# 6-phosphogluconate dehydrogenase, decarboxylating (gndA) in Staphylococcus aureus [W8TW35]

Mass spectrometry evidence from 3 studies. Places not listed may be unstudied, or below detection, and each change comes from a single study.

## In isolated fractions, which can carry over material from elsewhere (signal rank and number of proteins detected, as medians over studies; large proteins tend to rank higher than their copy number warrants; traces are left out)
- cultured cells, cytoplasm [no. 16 of 730 (1 study)]
- cultured cells, insoluble fraction [no. 31 of 600 (1 study)]

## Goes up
- SS1045B (0.5 uM, 18 h) vs DMSO vehicle, in culture supernatant (secretome) of methicillin-resistant Staphylococcus aureus MRSA-1369 grown in chemically defined medium: 1.6-fold (n=3)